Proteome of human monocyte-derived mature dendritic cells 8 hours after HSV-1 infection [1-482 of 3858]

Mature dendritic cells were derived from blood monocytes with GM-CSF and IL-4 and then matured with an inflammatory cytokine and prostaglandin cocktail. They were infected with herpes simplex virus type 1 at a multiplicity of 2 and harvested 8 hours later. HSV-1 is known to dampen host immune signalling, for example through its virion host shutoff protein, which degrades host mRNAs.

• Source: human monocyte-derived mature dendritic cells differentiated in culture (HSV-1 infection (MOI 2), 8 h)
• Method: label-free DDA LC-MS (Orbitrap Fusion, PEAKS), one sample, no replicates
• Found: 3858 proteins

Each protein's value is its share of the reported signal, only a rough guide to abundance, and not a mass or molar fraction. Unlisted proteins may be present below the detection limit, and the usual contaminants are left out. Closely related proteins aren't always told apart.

rank,gene,organism,amount (%)
1,TXN,Homo sapiens,3.9
2,S100A9,Homo sapiens,2.1
3,EEF1A1,Homo sapiens,1.4
4,PFN1,Homo sapiens,1.3
5,CFL1,Homo sapiens,1.3
6,ENO1,Homo sapiens,1.3
7,GAPDH,Homo sapiens,1.2
8,S100A8,Homo sapiens,1.2
9,TGM2,Homo sapiens,1.1
10,FSCN1,Homo sapiens,1
11,LCP1,Homo sapiens,0.81
12,FABP5,Homo sapiens,0.81
13,CSTB,Homo sapiens,0.79
14,PPIA,Homo sapiens,0.77
15,TUBB,Homo sapiens,0.72
16,LGALS1,Homo sapiens,0.71
17,ALDOA,Homo sapiens,0.68
18,RPS27A,Homo sapiens,0.68
19,PKM,Homo sapiens,0.67
20,CAP1,Homo sapiens,0.61
21,SH3BGRL3,Homo sapiens,0.57
22,PGD,Homo sapiens,0.54
23,YWHAZ,Homo sapiens,0.53
24,GSTP1,Homo sapiens,0.53
25,HSPA8,Homo sapiens,0.48
26,TAGLN2,Homo sapiens,0.47
27,COTL1,Homo sapiens,0.43
28,WARS1,Homo sapiens,0.42
29,CALR,Homo sapiens,0.39
30,TKT,Homo sapiens,0.39
31,TPI1,Homo sapiens,0.39
32,PGK1,Homo sapiens,0.38
33,NEC2,Human herpesvirus 1,0.37
34,ANXA2,Homo sapiens,0.37
35,FBP1,Homo sapiens,0.37
36,HSP90AB1,Homo sapiens,0.35
37,ALOX15,Homo sapiens,0.35
38,MYH9,Homo sapiens,0.35
39,HSP90AA1,Homo sapiens,0.34
40,FBP2,Homo sapiens,0.33
41,B2M,Homo sapiens,0.32
42,DBI,Homo sapiens,0.32
43,ANXA5,Homo sapiens,0.31
44,PDIA3,Homo sapiens,0.31
45,CRIP1,Homo sapiens,0.31
46,CAPG,Homo sapiens,0.31
47,ATP5F1B,Homo sapiens,0.3
48,TALDO1,Homo sapiens,0.3
49,HNRNPA2B1,Homo sapiens,0.3
50,PGAM1,Homo sapiens,0.29
51,S100A11,Homo sapiens,0.29
52,HSPA5,Homo sapiens,0.29
53,CALM2,Homo sapiens,0.29
54,AHNAK,Homo sapiens,0.28
55,PRDX1,Homo sapiens,0.28
56,MSN,Homo sapiens,0.28
57,TNFAIP2,Homo sapiens,0.28
58,MYL6,Homo sapiens,0.28
59,FKBP1A,Homo sapiens,0.27
60,LGALS3,Homo sapiens,0.27
61,ACTR3,Homo sapiens,0.27
62,MARCKS,Homo sapiens,0.26
63,WDR1,Homo sapiens,0.26
64,S100A4,Homo sapiens,0.26
65,PSAP,Homo sapiens,0.26
66,HSP90B1,Homo sapiens,0.26
67,ANXA6,Homo sapiens,0.25
68,HSPA1B,Homo sapiens,0.25
69,ARHGDIB,Homo sapiens,0.24
70,YWHAQ,Homo sapiens,0.23
71,PCBP1,Homo sapiens,0.23
72,HNRNPA1,Homo sapiens,0.23
73,YWHAE,Homo sapiens,0.23
74,RIR1,Human herpesvirus 1,0.22
75,H2BC13,Homo sapiens,0.22
76,PSME2,Homo sapiens,0.22
77,TPM4,Homo sapiens,0.22
78,G6PD,Homo sapiens,0.22
79,S100A10,Homo sapiens,0.22
80,HLA-DRA,Homo sapiens,0.21
81,PDIA6,Homo sapiens,0.21
82,ATP5F1A,Homo sapiens,0.21
83,PSME1,Homo sapiens,0.21
84,DKFZp686J1372,Homo sapiens,0.2
85,ACTR2,Homo sapiens,0.2
86,P4HB,Homo sapiens,0.2
87,CAPZA1,Homo sapiens,0.19
88,LRPPRC,Homo sapiens,0.19
89,GNAI2,Homo sapiens,0.18
90,EEF2,Homo sapiens,0.18
91,ANXA1,Homo sapiens,0.18
92,YWHAG,Homo sapiens,0.18
93,ZYX,Homo sapiens,0.18
94,ARPC1B,Homo sapiens,0.17
95,LDHA,Homo sapiens,0.17
96,PPIB,Homo sapiens,0.17
97,CORO1A,Homo sapiens,0.17
98,ARPC5,Homo sapiens,0.17
99,ARPC4,Homo sapiens,0.16
100,VCP,Homo sapiens,0.16
101,CKB,Homo sapiens,0.16
102,RPLP2,Homo sapiens,0.16
103,LASP1,Homo sapiens,0.16
104,CD44,Homo sapiens,0.16
105,LSP1,Homo sapiens,0.16
106,RNH1,Homo sapiens,0.15
107,GPI,Homo sapiens,0.15
108,MYL12A,Homo sapiens,0.15
109,GDI2,Homo sapiens,0.15
110,RAN,Homo sapiens,0.15
111,MDH2,Homo sapiens,0.15
112,DPYSL2,Homo sapiens,0.15
113,VIM,Homo sapiens,0.14
114,HNRNPC,Homo sapiens,0.14
115,ARPC3,Homo sapiens,0.14
116,HMGB1,Homo sapiens,0.14
117,HNRNPD,Homo sapiens,0.14
118,CAPZB,Homo sapiens,0.14
119,IDH1,Homo sapiens,0.14
120,RPSA,Homo sapiens,0.14
121,CANX,Homo sapiens,0.14
122,EIF5A,Homo sapiens,0.13
123,FABP4,Homo sapiens,0.13
124,SOD2,Homo sapiens,0.13
125,HNRNPA3,Homo sapiens,0.13
126,HNRNPU,Homo sapiens,0.13
127,FERMT3,Homo sapiens,0.13
128,LTA4H,Homo sapiens,0.13
129,SLC25A3,Homo sapiens,0.13
130,TYMP,Homo sapiens,0.13
131,DHX57,Homo sapiens,0.12
132,CUL4B,Homo sapiens,0.12
133,BLVRB,Homo sapiens,0.12
134,SAMHD1,Homo sapiens,0.12
135,SERPINB1,Homo sapiens,0.12
136,CYRIB,Homo sapiens,0.11
137,TK,Human herpesvirus 1,0.11
138,RCN1,Homo sapiens,0.11
139,GSTO1,Homo sapiens,0.11
140,ANPEP,Homo sapiens,0.11
141,YWHAH,Homo sapiens,0.11
142,ARHGDIA,Homo sapiens,0.11
143,PRDX3,Homo sapiens,0.11
144,ATP6V1A,Homo sapiens,0.11
145,HSPD1,Homo sapiens,0.11
146,EEF1B2,Homo sapiens,0.1
147,NAMPT,Homo sapiens,0.1
148,UL54,Human herpesvirus 1,0.1
149,TRAF1,Homo sapiens,0.1
150,PRDX6,Homo sapiens,0.1
151,ARPC2,Homo sapiens,0.1
152,HSPB1,Homo sapiens,0.1
153,CTSS,Homo sapiens,0.1
154,CDC42,Homo sapiens,0.1
155,HLA-DPA1,Homo sapiens,0.099
156,CLTC,Homo sapiens,0.099
157,ANXA11,Homo sapiens,0.099
158,UL12,Human herpesvirus 1,0.099
159,TUBB4B,Homo sapiens,0.099
160,BASP1,Homo sapiens,0.099
161,PARK7,Homo sapiens,0.097
162,RPS3,Homo sapiens,0.097
163,NMES1,Homo sapiens,0.096
164,SUB1,Homo sapiens,0.096
165,PTGES3,Homo sapiens,0.096
166,UL49,Human herpesvirus 1,0.095
167,TLN1,Homo sapiens,0.095
168,CLIC1,Homo sapiens,0.095
169,EEF1G,Homo sapiens,0.095
170,GLIPR2,Homo sapiens,0.094
171,ALDOC,Homo sapiens,0.094
172,CAT,Homo sapiens,0.091
173,LDHB,Homo sapiens,0.091
174,RAB11B,Homo sapiens,0.09
175,HSPA9,Homo sapiens,0.09
176,IDO1,Homo sapiens,0.088
177,ALDH2,Homo sapiens,0.088
178,LAP3,Homo sapiens,0.088
179,NPM1,Homo sapiens,0.088
180,RAC2,Homo sapiens,0.087
181,NAA15,Homo sapiens,0.087
182,PSMA5,Homo sapiens,0.087
183,PRKCSH,Homo sapiens,0.086
184,PDIA4,Homo sapiens,0.086
185,UL42,Human herpesvirus 1,0.085
186,CORO1C,Homo sapiens,0.085
187,gD,Human herpesvirus 1,0.085
188,DBP,Human herpesvirus 1,0.084
189,PPP2R1A,Homo sapiens,0.084
190,MGLL,Homo sapiens,0.084
191,RHOG,Homo sapiens,0.083
192,RAC1,Homo sapiens,0.082
193,UBA1,Homo sapiens,0.082
194,ECH1,Homo sapiens,0.082
195,EIF4A1,Homo sapiens,0.079
196,RPS12,Homo sapiens,0.079
197,YWHAB,Homo sapiens,0.079
198,ILF3,Homo sapiens,0.079
199,PEA15,Homo sapiens,0.077
200,JPT1,Homo sapiens,0.077
201,PLIN3,Homo sapiens,0.077
202,ANP32A,Homo sapiens,0.077
203,RPN2,Homo sapiens,0.076
204,CNN2,Homo sapiens,0.076
205,MVP,Homo sapiens,0.076
206,SLC25A5,Homo sapiens,0.076
207,F13A1,Homo sapiens,0.076
208,OSTF1,Homo sapiens,0.075
209,VAT1,Homo sapiens,0.075
210,VASP,Homo sapiens,0.075
211,GNB1,Homo sapiens,0.074
212,GLUD1,Homo sapiens,0.073
213,HMGB2,Homo sapiens,0.073
214,HLA-DQB1,Homo sapiens,0.073
215,CES1,Homo sapiens,0.073
216,NPC2,Homo sapiens,0.071
217,COX5B,Homo sapiens,0.071
218,STIP1,Homo sapiens,0.071
219,DECR1,Homo sapiens,0.07
220,SQOR,Homo sapiens,0.07
221,PDXK,Homo sapiens,0.07
222,S100A6,Homo sapiens,0.07
223,TXNRD1,Homo sapiens,0.07
224,HNRNPM,Homo sapiens,0.07
225,PRDX5,Homo sapiens,0.07
226,CD274,Homo sapiens,0.069
227,GANAB,Homo sapiens,0.069
228,GNB2,Homo sapiens,0.069
229,MTPN,Homo sapiens,0.069
230,IL4I1,Homo sapiens,0.068
231,MARCKSL1,Homo sapiens,0.068
232,ICP4,Human herpesvirus 1,0.068
233,RPL10A,Homo sapiens,0.067
234,GSR,Homo sapiens,0.067
235,UGP2,Homo sapiens,0.066
236,NCCRP1,Homo sapiens,0.066
237,MRC1,Homo sapiens,0.066
238,NFKB1,Homo sapiens,0.065
239,MIF,Homo sapiens,0.065
240,CAPZA2,Homo sapiens,0.065
241,ST13,Homo sapiens,0.065
242,PSMA6,Homo sapiens,0.065
243,GPX1,Homo sapiens,0.065
244,LAMP1,Homo sapiens,0.065
245,ATP6V1B2,Homo sapiens,0.064
246,LAMP3,Homo sapiens,0.064
247,BCAP31,Homo sapiens,0.064
248,NCL,Homo sapiens,0.064
249,IQGAP1,Homo sapiens,0.064
250,SH3BGRL,Homo sapiens,0.063
251,IFI30,Homo sapiens,0.063
252,LY75,Homo sapiens,0.063
253,COMT,Homo sapiens,0.063
254,HCLS1,Homo sapiens,0.063
255,PLEK,Homo sapiens,0.063
256,MNDA,Homo sapiens,0.063
257,VCL,Homo sapiens,0.063
258,ICP0,Human herpesvirus 1,0.062
259,ERP29,Homo sapiens,0.062
260,FASN,Homo sapiens,0.062
261,LMNB1,Homo sapiens,0.062
262,DDOST,Homo sapiens,0.062
263,KPNB1,Homo sapiens,0.061
264,TPP1,Homo sapiens,0.061
265,PPP1CA,Homo sapiens,0.061
266,COX4I1,Homo sapiens,0.061
267,RPS2,Homo sapiens,0.061
268,EVL,Homo sapiens,0.061
269,HLA-A,Homo sapiens,0.061
270,XRCC6,Homo sapiens,0.06
271,ANXA7,Homo sapiens,0.06
272,CDC37,Homo sapiens,0.06
273,RHOA,Homo sapiens,0.06
274,NACA,Homo sapiens,0.06
275,ACO2,Homo sapiens,0.059
276,ASAH1,Homo sapiens,0.058
277,CREG1,Homo sapiens,0.058
278,HNRNPK,Homo sapiens,0.058
279,RPN1,Homo sapiens,0.058
280,FKBP5,Homo sapiens,0.057
281,UL48,Human herpesvirus 1,0.057
282,COX6B1,Homo sapiens,0.057
283,ARL8B,Homo sapiens,0.057
284,EIF4H,Homo sapiens,0.056
285,DBNL,Homo sapiens,0.056
286,RPL18,Homo sapiens,0.056
287,TWF2,Homo sapiens,0.056
288,SND1,Homo sapiens,0.056
289,CAPNS1,Homo sapiens,0.055
290,RPL23A,Homo sapiens,0.055
291,DLD,Homo sapiens,0.055
292,RPS8,Homo sapiens,0.055
293,BLVRA,Homo sapiens,0.055
294,CD1B,Homo sapiens,0.055
295,SOD1,Homo sapiens,0.054
296,PTPN6,Homo sapiens,0.054
297,CAPN1,Homo sapiens,0.054
298,ATP5PD,Homo sapiens,0.054
299,ARHGAP1,Homo sapiens,0.054
300,PTPN1,Homo sapiens,0.054
301,PSMA4,Homo sapiens,0.054
302,RPS7,Homo sapiens,0.053
303,RAB8B,Homo sapiens,0.053
304,NAGK,Homo sapiens,0.053
305,RPL7,Homo sapiens,0.053
306,H4C1,Homo sapiens,0.053
307,HSPA4,Homo sapiens,0.053
308,SERPINB9,Homo sapiens,0.053
309,APMAP,Homo sapiens,0.053
310,GSTK1,Homo sapiens,0.053
311,NUP155,Homo sapiens,0.052
312,WAS,Homo sapiens,0.052
313,CCT8,Homo sapiens,0.052
314,ATP5PO,Homo sapiens,0.052
315,STXBP2,Homo sapiens,0.052
316,PEBP1,Homo sapiens,0.052
317,ARL6IP5,Homo sapiens,0.052
318,RPL22,Homo sapiens,0.051
319,PSMA1,Homo sapiens,0.051
320,UQCRC2,Homo sapiens,0.051
321,STAT5A,Homo sapiens,0.051
322,TUFM,Homo sapiens,0.051
323,PSMB1,Homo sapiens,0.051
324,gB,Human herpesvirus 1,0.051
325,CYB5R3,Homo sapiens,0.051
326,HADHA,Homo sapiens,0.051
327,FDPS,Homo sapiens,0.05
328,AHCY,Homo sapiens,0.05
329,NIBAN1,Homo sapiens,0.05
330,IDH2,Homo sapiens,0.05
331,ACTR1A,Homo sapiens,0.05
332,CHMP4B,Homo sapiens,0.05
333,PSMA3,Homo sapiens,0.05
334,ATP1A1,Homo sapiens,0.05
335,ICAM1,Homo sapiens,0.05
336,RPS3A,Homo sapiens,0.05
337,TPT1,Homo sapiens,0.049
338,ACAA2,Homo sapiens,0.049
339,XRCC5,Homo sapiens,0.049
340,EWSR1,Homo sapiens,0.049
341,AK2,Homo sapiens,0.049
342,ACADVL,Homo sapiens,0.049
343,AKR1A1,Homo sapiens,0.049
344,HLA-DQA1,Homo sapiens,0.049
345,TUBB6,Homo sapiens,0.049
346,ANP32B,Homo sapiens,0.048
347,MAPRE1,Homo sapiens,0.048
348,TAP1,Homo sapiens,0.048
349,TCP1,Homo sapiens,0.048
350,BPNT1,Homo sapiens,0.048
351,GAA,Homo sapiens,0.048
352,MAP2K1,Homo sapiens,0.048
353,PABPC1,Homo sapiens,0.047
354,CCT2,Homo sapiens,0.047
355,LRRC59,Homo sapiens,0.047
356,HLA-DPB1,Homo sapiens,0.047
357,TRIP10,Homo sapiens,0.047
358,RPL5,Homo sapiens,0.047
359,PPP1R7,Homo sapiens,0.047
360,gE,Human herpesvirus 1,0.047
361,CNDP2,Homo sapiens,0.047
362,ATP5F1C,Homo sapiens,0.047
363,M6PR,Homo sapiens,0.047
364,PYCARD,Homo sapiens,0.046
365,RPL13,Homo sapiens,0.046
366,PFKL,Homo sapiens,0.046
367,RPS25,Homo sapiens,0.046
368,CCT6A,Homo sapiens,0.046
369,PSMA7,Homo sapiens,0.046
370,NME1-NME2,Homo sapiens,0.046
371,EHD4,Homo sapiens,0.046
372,RAB5C,Homo sapiens,0.046
373,ARHGAP25,Homo sapiens,0.046
374,MANF,Homo sapiens,0.045
375,SRSF3,Homo sapiens,0.045
376,NUTF2,Homo sapiens,0.045
377,RNPEP,Homo sapiens,0.045
378,APRT,Homo sapiens,0.045
379,NDUFAB1,Homo sapiens,0.045
380,H2AZ1,Homo sapiens,0.045
381,UQCRC1,Homo sapiens,0.044
382,CLIC2,Homo sapiens,0.044
383,ATP5PB,Homo sapiens,0.044
384,TUBA1C,Homo sapiens,0.044
385,HSPE1,Homo sapiens,0.044
386,SFPQ,Homo sapiens,0.044
387,ITGAX,Homo sapiens,0.044
388,GDI1,Homo sapiens,0.044
389,ACTN4,Homo sapiens,0.044
390,MPO,Homo sapiens,0.044
391,SET,Homo sapiens,0.044
392,PPA1,Homo sapiens,0.043
393,ATP6V1G1,Homo sapiens,0.043
394,REL,Homo sapiens,0.043
395,KYNU,Homo sapiens,0.043
396,TRPV2,Homo sapiens,0.043
397,PALLD,Homo sapiens,0.043
398,MT-CO2,Homo sapiens,0.043
399,NONO,Homo sapiens,0.043
400,RPL12,Homo sapiens,0.043
401,NANS,Homo sapiens,0.043
402,RPL17,Homo sapiens,0.043
403,APEX1,Homo sapiens,0.043
404,RPL11,Homo sapiens,0.043
405,STK4,Homo sapiens,0.043
406,PGLS,Homo sapiens,0.043
407,LMAN2,Homo sapiens,0.043
408,EFHD2,Homo sapiens,0.043
409,ESD,Homo sapiens,0.042
410,PSMA2,Homo sapiens,0.042
411,RPL7A,Homo sapiens,0.042
412,NARS1,Homo sapiens,0.042
413,SQSTM1,Homo sapiens,0.042
414,PNP,Homo sapiens,0.042
415,FYCO1,Homo sapiens,0.042
416,C1QBP,Homo sapiens,0.042
417,EZR,Homo sapiens,0.042
418,PSMB8,Homo sapiens,0.042
419,RPS20,Homo sapiens,0.041
420,TXNDC17,Homo sapiens,0.041
421,PA2G4,Homo sapiens,0.041
422,HMGCS1,Homo sapiens,0.041
423,CACYBP,Homo sapiens,0.041
424,ACLY,Homo sapiens,0.041
425,ILF2,Homo sapiens,0.041
426,ERP44,Homo sapiens,0.04
427,PSMB3,Homo sapiens,0.04
428,FNBP1,Homo sapiens,0.04
429,MYDGF,Homo sapiens,0.04
430,RAB7A,Homo sapiens,0.04
431,PI4K2A,Homo sapiens,0.04
432,COPA,Homo sapiens,0.04
433,ELOB,Homo sapiens,0.04
434,SNRPD3,Homo sapiens,0.04
435,US12,Human herpesvirus 1,0.04
436,OTUB1,Homo sapiens,0.039
437,HNRNPF,Homo sapiens,0.039
438,PAK2,Homo sapiens,0.039
439,HADHB,Homo sapiens,0.039
440,HDGF,Homo sapiens,0.039
441,ITGAM,Homo sapiens,0.039
442,HK3,Homo sapiens,0.039
443,LACTB,Homo sapiens,0.039
444,FH,Homo sapiens,0.038
445,HNRNPH1,Homo sapiens,0.038
446,HNRNPA0,Homo sapiens,0.038
447,RPL27A,Homo sapiens,0.038
448,VPS35,Homo sapiens,0.038
449,SAMSN1,Homo sapiens,0.038
450,REEP5,Homo sapiens,0.038
451,RPL6,Homo sapiens,0.038
452,NDUFS2,Homo sapiens,0.038
453,PAFAH1B1,Homo sapiens,0.038
454,RPL14,Homo sapiens,0.038
455,UQCRH,Homo sapiens,0.038
456,MCP,Human herpesvirus 1,0.037
457,RPS28,Homo sapiens,0.037
458,MACROH2A1,Homo sapiens,0.037
459,SERPINB6,Homo sapiens,0.037
460,ATOX1,Homo sapiens,0.037
461,UBE2D2,Homo sapiens,0.037
462,DDT,Homo sapiens,0.037
463,RAP1B,Homo sapiens,0.037
464,ECHS1,Homo sapiens,0.037
465,RPS4X,Homo sapiens,0.037
466,CTSZ,Homo sapiens,0.037
467,UL47,Human herpesvirus 1,0.037
468,TMEM43,Homo sapiens,0.037
469,TRX2,Human herpesvirus 1,0.037
470,SNRPB,Homo sapiens,0.037
471,PGM2,Homo sapiens,0.036
472,PFKP,Homo sapiens,0.036
473,SEPTIN2,Homo sapiens,0.036
474,CLIC4,Homo sapiens,0.036
475,ESYT1,Homo sapiens,0.036
476,VPS29,Homo sapiens,0.036
477,LGALS9,Homo sapiens,0.036
478,FUS,Homo sapiens,0.036
479,CORO1B,Homo sapiens,0.036
480,UBE2L3,Homo sapiens,0.036
481,CD59,Homo sapiens,0.036
482,RPS9,Homo sapiens,0.036

Viral proteins are detected among the host proteins, including the nuclear egress protein UL34 (NEC2) and the tegument transactivator VP16 (UL48). The host side still looks like a mature dendritic cell, with fascin, S100A8/A9, transglutaminase 2 and ALOX15 near the top.